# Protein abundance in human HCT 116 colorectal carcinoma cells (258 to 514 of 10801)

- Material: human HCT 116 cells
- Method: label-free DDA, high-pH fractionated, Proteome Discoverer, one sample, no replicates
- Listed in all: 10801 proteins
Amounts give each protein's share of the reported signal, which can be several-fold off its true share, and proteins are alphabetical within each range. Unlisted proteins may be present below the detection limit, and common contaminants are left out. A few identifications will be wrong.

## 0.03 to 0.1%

| Gene name | Protein name |
| --- | --- |
| AARS1 | Alanine--tRNA ligase, cytoplasmic |
| ABCE1 | ATP-binding cassette sub-family E member 1 |
| ABHD10 | Palmitoyl-protein thioesterase ABHD10, mitochondrial |
| ACOT7 | Cytosolic acyl coenzyme A thioester hydrolase |
| ACTR3 | Actin-related protein 3 |
| ADAR | Double-stranded RNA-specific adenosine deaminase |
| ADH5 | Alcohol dehydrogenase class-3 |
| AHSA1 | Activator of 90 kDa heat shock protein ATPase homolog 1 |
| ALDH18A1 | Delta-1-pyrroline-5-carboxylate synthase |
| ALDOA | Fructose-bisphosphate aldolase A |
| ALDOC | Fructose-bisphosphate aldolase C |
| ALYREF | THO complex subunit 4 |
| ANXA6 | Annexin A6 |
| APEX1 | DNA repair nuclease/redox regulator APEX1 |
| ARCN1 | Coatomer subunit delta |
| ARHGDIA | Rho GDP-dissociation inhibitor 1 |
| ASNS | Asparagine synthetase [glutamine-hydrolyzing] |
| ATP2A2 | Sarcoplasmic/endoplasmic reticulum calcium ATPase 2 |
| ATP5F1C | ATP synthase F(1) complex subunit gamma, mitochondrial |
| ATP5PO | ATP synthase peripheral stalk subunit OSCP, mitochondrial |
| ATXN2L | Ataxin-2-like protein |
| BCLAF1 | Bcl-2-associated transcription factor 1 |
| BSG | Basigin |
| BTF3 | Transcription factor BTF3 |
| BUB3 | Mitotic checkpoint protein BUB3 |
| CACYBP | Calcyclin-binding protein |
| CALM3 | Calmodulin-3 |
| CAPN1 | Calpain-1 catalytic subunit |
| CAPN2 | Calpain-2 catalytic subunit |
| CAPRIN1 | Caprin-1 |
| CBX3 | Chromobox protein homolog 3 |
| CCAR2 | Cell cycle and apoptosis regulator protein 2 |
| CDK1 | Cyclin-dependent kinase 1 |
| CHD4 | Chromodomain-helicase-DNA-binding protein 4 |
| CHORDC1 | Cysteine and histidine-rich domain-containing protein 1 |
| CKAP4 | Cytoskeleton-associated protein 4 |
| CKAP5 | Cytoskeleton-associated protein 5 |
| CLUH | Clustered mitochondria protein homolog |
| COPB1 | Coatomer subunit beta |
| COPB2 | Coatomer subunit beta' |
| COPG1 | Coatomer subunit gamma-1 |
| CPNE3 | Copine-3 |
| CS | Citrate synthase, mitochondrial |
| CSNK2A1 | Casein kinase II subunit alpha |
| CTNNA1 | Catenin alpha-1 |
| CTNND1 | Catenin delta-1 |
| CTPS1 | CTP synthase 1 |
| CYB5R3 | NADH-cytochrome b5 reductase 3 |
| DDX1 | ATP-dependent RNA helicase DDX1 |
| DDX17 | Probable ATP-dependent RNA helicase DDX17 |
| DDX18 | ATP-dependent RNA helicase DDX18 |
| DDX42 | ATP-dependent RNA helicase DDX42 |
| DHX30 | ATP-dependent RNA helicase DHX30 |
| DIAPH1 | Protein diaphanous homolog 1 |
| DNAJA1 | DnaJ homolog subfamily A member 1 |
| DNAJC7 | DnaJ homolog subfamily C member 7 |
| DNMT1 | DNA (cytosine-5)-methyltransferase 1 |
| EBNA1BP2 | Probable rRNA-processing protein EBP2 |
| EEF1A2 | Elongation factor 1-alpha 2 |
| EIF2S2 | Eukaryotic translation initiation factor 2 subunit 2 |
| EIF3D | Eukaryotic translation initiation factor 3 subunit D |
| EIF3E | Eukaryotic translation initiation factor 3 subunit E |
| EIF3F | Eukaryotic translation initiation factor 3 subunit F |
| EIF3H | Eukaryotic translation initiation factor 3 subunit H |
| EIF3I | Eukaryotic translation initiation factor 3 subunit I |
| EIF3L | Eukaryotic translation initiation factor 3 subunit L |
| EIF4B | Eukaryotic translation initiation factor 4B |
| EIF4G2 | Eukaryotic translation initiation factor 4 gamma 2 |
| EIF5 | Eukaryotic translation initiation factor 5 |
| EIF5A | Eukaryotic translation initiation factor 5A-1 |
| ELAVL1 | ELAV-like protein 1 |
| ESD | S-formylglutathione hydrolase |
| ETF1 | Eukaryotic peptide chain release factor subunit 1 |
| ETFB | Electron transfer flavoprotein subunit beta |
| FABP5 | Fatty acid-binding protein 5 |
| FARSB | Phenylalanine--tRNA ligase beta subunit |
| FAU | Ubiquitin-like FUBI-ribosomal protein eS30 fusion protein |
| FBL | rRNA 2'-O-methyltransferase fibrillarin |
| FEN1 | Flap endonuclease 1 |
| FLNC | Filamin-C |
| FUBP1 | Far upstream element-binding protein 1 |
| G6PD | Glucose-6-phosphate 1-dehydrogenase |
| GARS1 | Glycine--tRNA ligase |
| GDI2 | Rab GDP dissociation inhibitor beta |
| GEMIN5 | Gem-associated protein 5 |
| GLO1 | Lactoylglutathione lyase |
| GMPS | GMP synthase [glutamine-hydrolyzing] |
| GSR | Glutathione reductase, mitochondrial |
| GSTO1 | Glutathione S-transferase omega-1 |
| GTF2I | General transcription factor II-I |
| GTPBP4 | GTP-binding protein 4 |
| HADHA | Trifunctional enzyme subunit alpha, mitochondrial |
| HCFC1 | Host cell factor 1 |
| HDLBP | Vigilin |
| HMGA1 | High mobility group protein HMG-I/HMG-Y |
| HMGB2 | High mobility group protein B2 |
| HNRNPA0 | Heterogeneous nuclear ribonucleoprotein A0 |
| HNRNPA1 | Heterogeneous nuclear ribonucleoprotein A1 |
| HNRNPAB | Heterogeneous nuclear ribonucleoprotein A/B |
| HNRNPDL | Heterogeneous nuclear ribonucleoprotein D-like |
| HNRNPF | Heterogeneous nuclear ribonucleoprotein F |
| HNRNPH1 | Heterogeneous nuclear ribonucleoprotein H |
| HNRNPR | Heterogeneous nuclear ribonucleoprotein R |
| HNRNPUL1 | Heterogeneous nuclear ribonucleoprotein U-like protein 1 |
| IDH3A | Isocitrate dehydrogenase [NAD] subunit alpha, mitochondrial |
| ILF2 | Interleukin enhancer-binding factor 2 |
| IMMT | MICOS complex subunit MIC60 |
| ITGB1 | Integrin beta-1 |
| ITGB4 | Integrin beta-4 |
| ITPRID2 | Protein ITPRID2 |
| KARS1 | Lysine--tRNA ligase |
| KHDRBS1 | KH domain-containing, RNA-binding, signal transduction-associated protein 1 |
| KIF5B | Kinesin-1 heavy chain |
| LAP3 | Cytosol aminopeptidase |
| LARS1 | Leucine--tRNA ligase, cytoplasmic |
| LTA4H | Leukotriene A-4 hydrolase |
| MACF1 | Microtubule-actin cross-linking factor 1, isoforms 1/2/3/4/5 |
| MARS1 | Methionine--tRNA ligase, cytoplasmic |
| MAT2A | S-adenosylmethionine synthase isoform type-2 |
| MDN1 | Midasin |
| MISP | Mitotic interactor and substrate of PLK1 |
| MSN | Moesin |
| MTAP | S-methyl-5'-thioadenosine phosphorylase |
| MTHFD1L | Monofunctional C1-tetrahydrofolate synthase, mitochondrial |
| MTHFD2 | Bifunctional methylenetetrahydrofolate dehydrogenase/cyclohydrolase, mitochondrial |
| MTREX | Exosome RNA helicase MTR4 |
| MYBBP1A | Myb-binding protein 1A |
| MYO1C | Unconventional myosin-Ic |
| NAA15 | N-alpha-acetyltransferase 15, NatA auxiliary subunit |
| NACA | Nascent polypeptide-associated complex subunit alpha, muscle-specific form |
| NAMPT | Nicotinamide phosphoribosyltransferase |
| NAP1L1 | Nucleosome assembly protein 1-like 1 |
| NARS1 | Asparagine--tRNA ligase, cytoplasmic |
| NASP | Nuclear autoantigenic sperm protein |
| NAT10 | RNA cytidine acetyltransferase |
| NDUFS1 | NADH-ubiquinone oxidoreductase 75 kDa subunit, mitochondrial |
| NOLC1 | Nucleolar and coiled-body phosphoprotein 1 |
| NOP2 | 28S rRNA (cytosine(4447)-C(5))-methyltransferase |
| NOP56 | Nucleolar protein 56 |
| NUP155 | Nuclear pore complex protein Nup155 |
| NUP93 | Nuclear pore complex protein Nup93 |
| OAT | Ornithine aminotransferase, mitochondrial |
| OLA1 | Obg-like ATPase 1 |
| PABPC4 | Polyadenylate-binding protein 4 |
| PAK2 | Serine/threonine-protein kinase PAK 2 |
| PCBP2 | Poly(rC)-binding protein 2 |
| PDCD11 | Protein RRP5 homolog |
| PDIA6 | Protein disulfide-isomerase A6 |
| PEBP1 | Phosphatidylethanolamine-binding protein 1 |
| PFAS | Phosphoribosylformylglycinamidine synthase |
| PGD | 6-phosphogluconate dehydrogenase, decarboxylating |
| PHGDH | D-3-phosphoglycerate dehydrogenase |
| PPAT | Amidophosphoribosyltransferase |
| PRDX2 | Peroxiredoxin-2 |
| PRDX3 | Thioredoxin-dependent peroxide reductase, mitochondrial |
| PRDX4 | Peroxiredoxin-4 |
| PRMT5 | Protein arginine N-methyltransferase 5 |
| PRPF19 | Pre-mRNA-processing factor 19 |
| PSAT1 | Phosphoserine aminotransferase |
| PSMA1 | Proteasome subunit alpha type-1 |
| PSMA5 | Proteasome subunit alpha type-5 |
| PSMA6 | Proteasome subunit alpha type-6 |
| PSMB1 | Proteasome subunit beta type-1 |
| PSMC1 | 26S proteasome regulatory subunit 4 |
| PSMC3 | 26S proteasome regulatory subunit 6A |
| PSMC4 | 26S proteasome regulatory subunit 6B |
| PSMC5 | 26S proteasome regulatory subunit 8 |
| PSMD1 | 26S proteasome non-ATPase regulatory subunit 1 |
| PSMD12 | 26S proteasome non-ATPase regulatory subunit 12 |
| PSMD13 | 26S proteasome non-ATPase regulatory subunit 13 |
| PSMD3 | 26S proteasome non-ATPase regulatory subunit 3 |
| PSME1 | Proteasome activator complex subunit 1 |
| PTBP1 | Polypyrimidine tract-binding protein 1 |
| PTGES3 | Prostaglandin E synthase 3 |
| PUF60 | Poly(U)-binding-splicing factor PUF60 |
| PYCR1 | Pyrroline-5-carboxylate reductase 1, mitochondrial |
| QARS1 | Glutamine--tRNA ligase |
| RAB7A | Ras-related protein Rab-7a |
| RAD23B | UV excision repair protein RAD23 homolog B |
| RANBP1 | Ran-specific GTPase-activating protein |
| RANBP2 | E3 SUMO-protein ligase RanBP2 |
| RANGAP1 | Ran GTPase-activating protein 1 |
| RBM14 | RNA-binding protein 14 |
| RCC1 | Regulator of chromosome condensation |
| RCC2 | Protein RCC2 |
| RNH1 | Ribonuclease inhibitor |
| RPL11 | Large ribosomal subunit protein uL5 |
| RPL18A | Large ribosomal subunit protein eL20 |
| RPL21 | Large ribosomal subunit protein eL21 |
| RPL24 | Large ribosomal subunit protein eL24 |
| RPL29 | Large ribosomal subunit protein eL29 |
| RPL30 | Large ribosomal subunit protein eL30 |
| RPL31 | Large ribosomal subunit protein eL31 |
| RPL32 | Large ribosomal subunit protein eL32 |
| RPL34 | Large ribosomal subunit protein eL34 |
| RPL35 | Large ribosomal subunit protein uL29 |
| RPL35A | Large ribosomal subunit protein eL33 |
| RPL38 | Large ribosomal subunit protein eL38 |
| RPL9 | Large ribosomal subunit protein uL6 |
| RPS12 | Small ribosomal subunit protein eS12 |
| RPS15 | Small ribosomal subunit protein uS19 |
| RPS17 | Small ribosomal subunit protein eS17 |
| RPS23 | Small ribosomal subunit protein uS12 |
| RPS7 | Small ribosomal subunit protein eS7 |
| RRBP1 | Ribosome-binding protein 1 |
| RRM1 | Ribonucleoside-diphosphate reductase large subunit |
| RSL1D1 | Ribosomal L1 domain-containing protein 1 |
| RUVBL1 | RuvB-like 1 |
| S100A6 | Protein S100-A6 |
| SEPTIN2 | Septin-2 |
| SEPTIN9 | Septin-9 |
| SET | Protein SET |
| SF3A1 | Splicing factor 3A subunit 1 |
| SF3A3 | Splicing factor 3A subunit 3 |
| SF3B3 | Splicing factor 3B subunit 3 |
| SLC25A3 | Solute carrier family 25 member 3 |
| SLC25A5 | ADP/ATP translocase 2 |
| SMC1A | Structural maintenance of chromosomes protein 1A |
| SMC3 | Structural maintenance of chromosomes protein 3 |
| SNRPD2 | Small nuclear ribonucleoprotein Sm D2 |
| SOD1 | Superoxide dismutase [Cu-Zn] |
| SRSF1 | Serine/arginine-rich splicing factor 1 |
| SRSF7 | Serine/arginine-rich splicing factor 7 |
| SSRP1 | FACT complex subunit SSRP1 |
| STMN1 | Stathmin |
| STRAP | Serine-threonine kinase receptor-associated protein |
| SUGT1 | Protein SGT1 homolog |
| SUPT16H | FACT complex subunit SPT16 |
| TAGLN2 | Transgelin-2 |
| TARS1 | Threonine--tRNA ligase 1, cytoplasmic |
| TCOF1 | Treacle protein |
| TES | Testin |
| THRAP3 | Thyroid hormone receptor-associated protein 3 |
| TMPO | Lamina-associated polypeptide 2, isoform alpha |
| TOMM70 | Mitochondrial import receptor subunit TOM70 |
| TPD52L2 | Tumor protein D54 |
| TPT1 | Translationally-controlled tumor protein |
| TRIM25 | E3 ubiquitin/ISG15 ligase TRIM25 |
| TUBA4A | Tubulin alpha-4A chain |
| U2AF2 | Splicing factor U2AF 65 kDa subunit |
| U2SURP | U2 snRNP-associated SURP motif-containing protein |
| UBAP2L | Ubiquitin-associated protein 2-like |
| UBE2N | Ubiquitin-conjugating enzyme E2 N |
| UBR4 | E3 ubiquitin-protein ligase UBR4 |
| UPF1 | Regulator of nonsense transcripts 1 |
| UQCRC1 | Cytochrome b-c1 complex subunit 1, mitochondrial |
| UQCRC2 | Cytochrome b-c1 complex subunit 2, mitochondrial |
| USO1 | General vesicular transport factor p115 |
| USP5 | Ubiquitin carboxyl-terminal hydrolase 5 |
| VDAC1 | Non-selective voltage-gated ion channel VDAC1 |
| VDAC2 | Non-selective voltage-gated ion channel VDAC2 |
| WARS1 | Tryptophan--tRNA ligase, cytoplasmic |
| XPO1 | Exportin-1 |
| XRN2 | 5'-3' exoribonuclease 2 |
| YBX1 | Y-box-binding protein 1 |
| YWHAB | 14-3-3 protein beta/alpha |
| YWHAQ | 14-3-3 protein theta |